Microtubule-associated protein 10 (MAP10), Homo sapiens

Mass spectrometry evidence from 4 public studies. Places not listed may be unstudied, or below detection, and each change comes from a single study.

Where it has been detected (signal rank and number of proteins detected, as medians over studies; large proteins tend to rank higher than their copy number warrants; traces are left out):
lymphoma cell lines  #4600 of 9100 (1 study)

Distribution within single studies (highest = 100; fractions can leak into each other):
CCRF-CEM cells 100, SEM cells 83, HPB-ALL cells 76, REH cells 74, down to A3 cells 13

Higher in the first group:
Q-VD-OPh vs DMSO vehicle [normal human epidermal keratinocytes cultured from neonatal foreskin]: 4.1-fold (n=3)

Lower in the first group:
WEHI-092 (6 h) vs DMSO [human MDA-MB-231 breast cancer cells]: quantified only in control 6 h (n=5)